== TBC1 domain family member 13 (TBC1D13), Chlorocebus sabaeus ==

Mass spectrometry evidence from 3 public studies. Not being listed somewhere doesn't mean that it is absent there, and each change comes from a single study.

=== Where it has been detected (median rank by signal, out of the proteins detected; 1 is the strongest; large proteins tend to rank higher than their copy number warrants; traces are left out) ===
- Vero E6 cells	no. 1100 of 5100 (2 studies, 710 to 1500)
- Vero E6 cells (Chlorocebus sabaeus with Severe acute respiratory syndrome coronavirus 2)	no. 1100 of 5200 (2 studies, 950 to 1300)
- COS-7 cells	no. 3000 of 7900 (1 study)